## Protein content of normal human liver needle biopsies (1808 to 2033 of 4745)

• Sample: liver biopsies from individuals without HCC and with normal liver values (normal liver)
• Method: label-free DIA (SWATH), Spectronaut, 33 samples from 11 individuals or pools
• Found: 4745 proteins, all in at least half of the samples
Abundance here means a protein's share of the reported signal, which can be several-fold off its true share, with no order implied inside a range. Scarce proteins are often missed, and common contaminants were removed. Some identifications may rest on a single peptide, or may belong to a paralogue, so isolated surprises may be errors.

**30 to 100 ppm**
{"Gene": "AARSD1", "Name": "Alanyl-tRNA editing protein Aarsd1"}
{"Gene": "ABCA6", "Name": "ATP-binding cassette sub-family A member 6"}
{"Gene": "ABCC6", "Name": "ATP-binding cassette sub-family C member 6"}
{"Gene": "ABHD11", "Name": "sn-1-specific diacylglycerol lipase ABHD11"}
{"Gene": "ACAD9", "Name": "Complex I assembly factor ACAD9, mitochondrial"}
{"Gene": "ACYP2", "Name": "Acylphosphatase-2"}
{"Gene": "ADGRA2", "Name": "Adhesion G protein-coupled receptor A2"}
{"Gene": "AIF1", "Name": "Allograft inflammatory factor 1"}
{"Gene": "AIMP2", "Name": "Aminoacyl tRNA synthase complex-interacting multifunctional protein 2"}
{"Gene": "AP2A2", "Name": "AP-2 complex subunit alpha-2"}
{"Gene": "APOO", "Name": "MICOS complex subunit MIC26"}
{"Gene": "AQP9", "Name": "Aquaporin-9"}
{"Gene": "ARHGAP1", "Name": "Rho GTPase-activating protein 1"}
{"Gene": "ARHGDIB", "Name": "Rho GDP-dissociation inhibitor 2"}
{"Gene": "ARMT1", "Name": "Damage-control phosphatase ARMT1"}
{"Gene": "ATAD3A", "Name": "ATPase family AAA domain-containing protein 3A"}
{"Gene": "BIN1", "Name": "Myc box-dependent-interacting protein 1"}
{"Gene": "BPGM", "Name": "Bisphosphoglycerate mutase"}
{"Gene": "BRD8", "Name": "Bromodomain-containing protein 8"}
{"Gene": "C1orf167", "Name": "Uncharacterized protein C1orf167"}
{"Gene": "C1QA", "Name": "Complement C1q subcomponent subunit A"}
{"Gene": "C1QC", "Name": "Complement C1q subcomponent subunit C"}
{"Gene": "CAPN2", "Name": "Calpain-2 catalytic subunit"}
{"Gene": "CCDC74A/CCDC74B", "Name": "Coiled-coil domain-containing protein 74A"}
{"Gene": "CDA", "Name": "Cytidine deaminase"}
{"Gene": "CDH2", "Name": "Cadherin-2"}
{"Gene": "CENPV", "Name": "Centromere protein V"}
{"Gene": "CFB", "Name": "Complement factor B"}
{"Gene": "CHMP4B", "Name": "Charged multivesicular body protein 4b"}
{"Gene": "CISD2", "Name": "CDGSH iron-sulfur domain-containing protein 2"}
{"Gene": "CLEC4G", "Name": "C-type lectin domain family 4 member G"}
{"Gene": "CNP", "Name": "2',3'-cyclic-nucleotide 3'-phosphodiesterase"}
{"Gene": "COA4", "Name": "Cytochrome c oxidase assembly factor 4 homolog, mitochondrial"}
{"Gene": "COBLL1", "Name": "Cordon-bleu protein-like 1"}
{"Gene": "COL18A1", "Name": "Collagen alpha-1(XVIII) chain"}
{"Gene": "COL3A1", "Name": "Collagen alpha-1(III) chain"}
{"Gene": "COPS4", "Name": "COP9 signalosome complex subunit 4"}
{"Gene": "CPNE3", "Name": "Copine-3"}
{"Gene": "CPT1B", "Name": "Carnitine O-palmitoyltransferase 1, muscle isoform"}
{"Gene": "CPVL", "Name": "Probable serine carboxypeptidase CPVL"}
{"Gene": "CRIP2", "Name": "Cysteine-rich protein 2"}
{"Gene": "CROT", "Name": "Peroxisomal carnitine O-octanoyltransferase"}
{"Gene": "CSK", "Name": "Tyrosine-protein kinase CSK"}
{"Gene": "CTBP1", "Name": "C-terminal-binding protein 1"}
{"Gene": "CTSH", "Name": "Pro-cathepsin H"}
{"Gene": "CYB5B", "Name": "Cytochrome b5 type B"}
{"Gene": "CYP2B6", "Name": "Cytochrome P450 2B6"}
{"Gene": "CYP4F12", "Name": "Cytochrome P450 4F12"}
{"Gene": "CYP51A1", "Name": "Lanosterol 14-alpha demethylase"}
{"Gene": "DCAF11", "Name": "DDB1- and CUL4-associated factor 11"}
{"Gene": "DDB2", "Name": "DNA damage-binding protein 2"}
{"Gene": "DDX19A", "Name": "ATP-dependent RNA helicase DDX19A"}
{"Gene": "DDX3X", "Name": "ATP-dependent RNA helicase DDX3X"}
{"Gene": "DNAH7", "Name": "Dynein axonemal heavy chain 7"}
{"Gene": "DNAJC11", "Name": "DnaJ homolog subfamily C member 11"}
{"Gene": "DNAJC3", "Name": "DnaJ homolog subfamily C member 3"}
{"Gene": "DPP3", "Name": "Dipeptidyl peptidase 3"}
{"Gene": "DUSP3", "Name": "Dual specificity protein phosphatase 3"}
{"Gene": "EIF1", "Name": "Eukaryotic translation initiation factor 1"}
{"Gene": "EIF1B", "Name": "Eukaryotic translation initiation factor 1b"}
{"Gene": "EIF2S2", "Name": "Eukaryotic translation initiation factor 2 subunit 2"}
{"Gene": "EIF3D", "Name": "Eukaryotic translation initiation factor 3 subunit D"}
{"Gene": "EIF3I", "Name": "Eukaryotic translation initiation factor 3 subunit I"}
{"Gene": "ELOC", "Name": "Elongin-C"}
{"Gene": "EMD", "Name": "Emerin"}
{"Gene": "ERAP1", "Name": "Endoplasmic reticulum aminopeptidase 1"}
{"Gene": "ESYT1", "Name": "Extended synaptotagmin-1"}
{"Gene": "F11R", "Name": "Junctional adhesion molecule A"}
{"Gene": "F9", "Name": "Coagulation factor IX"}
{"Gene": "FARSA", "Name": "Phenylalanine--tRNA ligase alpha subunit"}
{"Gene": "FBLN1", "Name": "Fibulin-1"}
{"Gene": "FCGRT", "Name": "IgG receptor FcRn large subunit p51"}
{"Gene": "FERMT1", "Name": "Fermitin family homolog 1"}
{"Gene": "FMC1", "Name": "Protein FMC1 homolog"}
{"Gene": "FN3KRP", "Name": "Ketosamine-3-kinase"}
{"Gene": "G3BP2", "Name": "Ras GTPase-activating protein-binding protein 2"}
{"Gene": "GCAT", "Name": "2-amino-3-ketobutyrate coenzyme A ligase, mitochondrial"}
{"Gene": "GCKR", "Name": "Glucokinase regulatory protein"}
{"Gene": "GET3", "Name": "ATPase GET3"}
{"Gene": "GFPT1", "Name": "Glutamine--fructose-6-phosphate aminotransferase [isomerizing] 1"}
{"Gene": "GGACT", "Name": "Gamma-glutamylaminecyclotransferase"}
{"Gene": "GGT1", "Name": "Glutathione hydrolase 1 proenzyme"}
{"Gene": "GJB1", "Name": "Gap junction beta-1 protein"}
{"Gene": "GLB1", "Name": "Beta-galactosidase"}
{"Gene": "GLRX3", "Name": "Glutaredoxin-3"}
{"Gene": "GRB2", "Name": "Growth factor receptor-bound protein 2"}
{"Gene": "GSPT1", "Name": "Eukaryotic peptide chain release factor GTP-binding subunit ERF3A"}
{"Gene": "GSTM2", "Name": "Glutathione S-transferase Mu 2"}
{"Gene": "GYG1", "Name": "Glycogenin-1"}
{"Gene": "H3C1", "Name": "Histone H3.1"}
{"Gene": "HARS1", "Name": "Histidine--tRNA ligase, cytoplasmic"}
{"Gene": "HDGFL2", "Name": "Hepatoma-derived growth factor-related protein 2"}
{"Gene": "HECTD3", "Name": "E3 ubiquitin-protein ligase HECTD3"}
{"Gene": "HK2", "Name": "Hexokinase-2"}
{"Gene": "HMGB3", "Name": "High mobility group protein B3"}
{"Gene": "HNRNPUL1", "Name": "Heterogeneous nuclear ribonucleoprotein U-like protein 1"}
{"Gene": "IFI30", "Name": "Gamma-interferon-inducible lysosomal thiol reductase"}
{"Gene": "IGHV3-72", "Name": "Immunoglobulin heavy variable 3-72"}
{"Gene": "IGLV1-47", "Name": "Immunoglobulin lambda variable 1-47"}
{"Gene": "ILF2", "Name": "Interleukin enhancer-binding factor 2"}
{"Gene": "JCHAIN", "Name": "Immunoglobulin J chain"}
{"Gene": "LETM1", "Name": "Mitochondrial proton/calcium exchanger protein"}
{"Gene": "LIPA", "Name": "Lysosomal acid lipase/cholesteryl ester hydrolase"}
{"Gene": "LNPK", "Name": "Endoplasmic reticulum junction formation protein lunapark"}
{"Gene": "LSM2", "Name": "U6 snRNA-associated Sm-like protein LSm2"}
{"Gene": "LSM6", "Name": "U6 snRNA-associated Sm-like protein LSm6"}
{"Gene": "LSM8", "Name": "U6 snRNA-associated Sm-like protein LSm8"}
{"Gene": "LSR", "Name": "Lipolysis-stimulated lipoprotein receptor"}
{"Gene": "LYPLA2", "Name": "Acyl-protein thioesterase 2"}
{"Gene": "MAL2", "Name": "Protein MAL2"}
{"Gene": "MAPK15", "Name": "Mitogen-activated protein kinase 15"}
{"Gene": "MCTS1", "Name": "Malignant T-cell-amplified sequence 1"}
{"Gene": "METAP2", "Name": "Methionine aminopeptidase 2"}
{"Gene": "MGMT", "Name": "Methylated-DNA--protein-cysteine methyltransferase"}
{"Gene": "MPI", "Name": "Mannose-6-phosphate isomerase"}
{"Gene": "MSH2", "Name": "DNA mismatch repair protein Msh2"}
{"Gene": "MSMO1", "Name": "Methylsterol monooxygenase 1"}
{"Gene": "MSRB2", "Name": "Methionine-R-sulfoxide reductase B2, mitochondrial"}
{"Gene": "MTAP", "Name": "S-methyl-5'-thioadenosine phosphorylase"}
{"Gene": "NCBP2AS2", "Name": "Protein NCBP2AS2"}
{"Gene": "NDUFA11", "Name": "NADH dehydrogenase [ubiquinone] 1 alpha subcomplex subunit 11"}
{"Gene": "NDUFB7", "Name": "NADH dehydrogenase [ubiquinone] 1 beta subcomplex subunit 7"}
{"Gene": "NDUFB9", "Name": "NADH dehydrogenase [ubiquinone] 1 beta subcomplex subunit 9"}
{"Gene": "NDUFS7", "Name": "NADH dehydrogenase [ubiquinone] iron-sulfur protein 7, mitochondrial"}
{"Gene": "NFIC", "Name": "Nuclear factor 1 C-type"}
{"Gene": "NID1", "Name": "Nidogen-1"}
{"Gene": "NLN", "Name": "Neurolysin, mitochondrial"}
{"Gene": "NMRK1", "Name": "Nicotinamide riboside kinase 1"}
{"Gene": "NMT1", "Name": "Glycylpeptide N-tetradecanoyltransferase 1"}
{"Gene": "NOP56", "Name": "Nucleolar protein 56"}
{"Gene": "OGN", "Name": "Mimecan"}
{"Gene": "OPHN1", "Name": "Oligophrenin-1"}
{"Gene": "OTUB1", "Name": "Ubiquitin thioesterase OTUB1"}
{"Gene": "PAK1", "Name": "Serine/threonine-protein kinase PAK 1"}
{"Gene": "PEF1", "Name": "Peflin"}
{"Gene": "PFDN2", "Name": "Prefoldin subunit 2"}
{"Gene": "PFN2", "Name": "Profilin-2"}
{"Gene": "PHF20L1", "Name": "PHD finger protein 20-like protein 1"}
{"Gene": "PHKB", "Name": "Phosphorylase b kinase regulatory subunit beta"}
{"Gene": "PHKG2", "Name": "Phosphorylase b kinase gamma catalytic chain, liver/testis isoform"}
{"Gene": "PHYKPL", "Name": "5-phosphohydroxy-L-lysine phospho-lyase"}
{"Gene": "PICALM", "Name": "Phosphatidylinositol-binding clathrin assembly protein"}
{"Gene": "PLA2G12B", "Name": "Group XIIB secretory phospholipase A2-like protein"}
{"Gene": "POLDIP2", "Name": "Polymerase delta-interacting protein 2"}
{"Gene": "PPL", "Name": "Periplakin"}
{"Gene": "PPP1CA", "Name": "Serine/threonine-protein phosphatase PP1-alpha catalytic subunit"}
{"Gene": "PPWD1", "Name": "Peptidylprolyl isomerase domain and WD repeat-containing protein 1"}
{"Gene": "PRKAA1", "Name": "5'-AMP-activated protein kinase catalytic subunit alpha-1"}
{"Gene": "PRKAB2", "Name": "5'-AMP-activated protein kinase subunit beta-2"}
{"Gene": "PSMD2", "Name": "26S proteasome non-ATPase regulatory subunit 2"}
{"Gene": "PTBP3", "Name": "Polypyrimidine tract-binding protein 3"}
{"Gene": "PTER", "Name": "N-acetyltaurine hydrolase"}
{"Gene": "PTGR3", "Name": "Prostaglandin reductase 3"}
{"Gene": "PTPA", "Name": "Serine/threonine-protein phosphatase 2A activator"}
{"Gene": "QKI", "Name": "KH domain-containing RNA-binding protein QKI"}
{"Gene": "RAB13", "Name": "Ras-related protein Rab-13"}
{"Gene": "RAB18", "Name": "Ras-related protein Rab-18"}
{"Gene": "RAB43", "Name": "Ras-related protein Rab-43"}
{"Gene": "RAB6A", "Name": "Ras-related protein Rab-6A"}
{"Gene": "RAD21", "Name": "Double-strand-break repair protein rad21 homolog"}
{"Gene": "RALA", "Name": "Ras-related protein Ral-A"}
{"Gene": "RAP1A", "Name": "Ras-related protein Rap-1A"}
{"Gene": "RAP2C", "Name": "Ras-related protein Rap-2c"}
{"Gene": "RBM8A", "Name": "RNA-binding protein 8A"}
{"Gene": "RBX1", "Name": "E3 ubiquitin-protein ligase RBX1"}
{"Gene": "RETREG3", "Name": "Reticulophagy regulator 3"}
{"Gene": "RETSAT", "Name": "All-trans-retinol 13,14-reductase"}
{"Gene": "RHOB", "Name": "Rho-related GTP-binding protein RhoB"}
{"Gene": "RHOG", "Name": "Rho-related GTP-binding protein RhoG"}
{"Gene": "RTCB", "Name": "RNA-splicing ligase RtcB homolog"}
{"Gene": "RTEL1", "Name": "Regulator of telomere elongation helicase 1"}
{"Gene": "SAP18", "Name": "Histone deacetylase complex subunit SAP18"}
{"Gene": "SCYL1", "Name": "N-terminal kinase-like protein"}
{"Gene": "SELENOF", "Name": "Selenoprotein F"}
{"Gene": "SELENOI", "Name": "Ethanolaminephosphotransferase 1"}
{"Gene": "SELENOO", "Name": "Protein adenylyltransferase SelO, mitochondrial"}
{"Gene": "SEPSECS", "Name": "O-phosphoseryl-tRNA(Sec) selenium transferase"}
{"Gene": "SEPTIN11", "Name": "Septin-11"}
{"Gene": "SF3A2", "Name": "Splicing factor 3A subunit 2"}
{"Gene": "SHFL", "Name": "Shiftless antiviral inhibitor of ribosomal frameshifting protein"}
{"Gene": "SLC25A37", "Name": "Mitoferrin-1"}
{"Gene": "SLC38A3", "Name": "Sodium-coupled neutral amino acid transporter 3"}
{"Gene": "SLC39A7", "Name": "Zinc transporter SLC39A7"}
{"Gene": "SLC67A1", "Name": "Solute carrier family 67 member A1"}
{"Gene": "SNRPA1", "Name": "U2 small nuclear ribonucleoprotein A'"}
{"Gene": "SNRPD1", "Name": "Small nuclear ribonucleoprotein Sm D1"}
{"Gene": "SNRPF", "Name": "Small nuclear ribonucleoprotein F"}
{"Gene": "SNX1", "Name": "Sorting nexin-1"}
{"Gene": "SNX5", "Name": "Sorting nexin-5"}
{"Gene": "SPG11", "Name": "Spatacsin"}
{"Gene": "SRP68", "Name": "Signal recognition particle subunit SRP68"}
{"Gene": "SRP72", "Name": "Signal recognition particle subunit SRP72"}
{"Gene": "SRSF11", "Name": "Serine/arginine-rich splicing factor 11"}
{"Gene": "STRAP", "Name": "Serine-threonine kinase receptor-associated protein"}
{"Gene": "STT3B", "Name": "Dolichyl-diphosphooligosaccharide--protein glycosyltransferase subunit STT3B"}
{"Gene": "SYNJ2BP", "Name": "Synaptojanin-2-binding protein"}
{"Gene": "TAGLN", "Name": "Transgelin"}
{"Gene": "TASOR", "Name": "Protein TASOR"}
{"Gene": "TEX30", "Name": "Testis-expressed protein 30"}
{"Gene": "TFAM", "Name": "Transcription factor A, mitochondrial"}
{"Gene": "TJP2", "Name": "Tight junction protein 2"}
{"Gene": "TM7SF2", "Name": "Delta(14)-sterol reductase TM7SF2"}
{"Gene": "TMEM109", "Name": "Voltage-gated monoatomic cation channel TMEM109"}
{"Gene": "TMEM214", "Name": "Transmembrane protein 214"}
{"Gene": "TMEM30A", "Name": "Cell cycle control protein 50A"}
{"Gene": "TMUB1", "Name": "Transmembrane and ubiquitin-like domain-containing protein 1"}
{"Gene": "TMX1", "Name": "Thioredoxin-related transmembrane protein 1"}
{"Gene": "TNKS1BP1", "Name": "182 kDa tankyrase-1-binding protein"}
{"Gene": "TNXB", "Name": "Tenascin-X"}
{"Gene": "TPD52L2", "Name": "Tumor protein D54"}
{"Gene": "TRMT2A", "Name": "tRNA (uracil-5-)-methyltransferase homolog A"}
{"Gene": "TRPV2", "Name": "Transient receptor potential cation channel subfamily V member 2"}
{"Gene": "TSN", "Name": "Translin"}
{"Gene": "TTPA", "Name": "Alpha-tocopherol transfer protein"}
{"Gene": "TWF1", "Name": "Twinfilin-1"}
{"Gene": "U2AF1", "Name": "Splicing factor U2AF 35 kDa subunit"}
{"Gene": "U2AF2", "Name": "Splicing factor U2AF 65 kDa subunit"}
{"Gene": "UBQLN1", "Name": "Ubiquilin-1"}
{"Gene": "UQCR11", "Name": "Cytochrome b-c1 complex subunit 10"}
{"Gene": "UROD", "Name": "Uroporphyrinogen decarboxylase"}
{"Gene": "VAT1L", "Name": "Synaptic vesicle membrane protein VAT-1 homolog-like"}
{"Gene": "VIL1", "Name": "Villin-1"}
{"Gene": "VPS35", "Name": "Vacuolar protein sorting-associated protein 35"}
{"Gene": "WDR11", "Name": "WD repeat-containing protein 11"}
{"Gene": "WDR43", "Name": "WD repeat-containing protein 43"}
{"Gene": "ZNF207", "Name": "BUB3-interacting and GLEBS motif-containing protein ZNF207"}